# PA14_26280 (Putative chemotaxis transducer) in Pseudomonas aeruginosa [A0A0H2ZBP7]

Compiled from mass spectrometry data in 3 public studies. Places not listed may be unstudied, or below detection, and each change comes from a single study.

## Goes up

10 h vs 1 h of growth, in Pseudomonas aeruginosa PA14 liquid cultures: 1.8-fold (n=4)

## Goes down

SsoPox W263I lactonase vs inactive SsoPox 5A8, in Pseudomonas aeruginosa PA14 cultures: 5.2-fold (n=4)
GcL lactonase vs inactive SsoPox 5A8, in Pseudomonas aeruginosa PA14 cultures: 8.1-fold (n=4)
SsoPox W263I plus GcL lactonases vs inactive SsoPox 5A8, in Pseudomonas aeruginosa PA14 cultures: 3.8-fold (n=4)
nutrient-replete growth vs 48 h nitrogen starvation, in Pseudomonas aeruginosa UCBPP-PA14 cells in MOPS minimal medium: 11-fold (n=4)
3 h vs 1 h of growth, in Pseudomonas aeruginosa PA14 liquid cultures: 2.1-fold (n=4)